FHL1, Uncharacterized protein in Cavia porcellus

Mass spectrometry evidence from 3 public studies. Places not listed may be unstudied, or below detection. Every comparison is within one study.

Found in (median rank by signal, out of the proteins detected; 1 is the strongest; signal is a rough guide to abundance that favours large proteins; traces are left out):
• sclera: rank 150 of 6100 (1 study)
• choroid: rank 160 of 6700 (1 study)
• retina: rank 570 of 6600 (1 study)
• cochlea: rank 730 of 1300 (1 study)

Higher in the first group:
• left ventricle free wall of guinea pig hearts | aortic constriction plus isoproterenol heart failure vs sham control | 2.9× (n=4)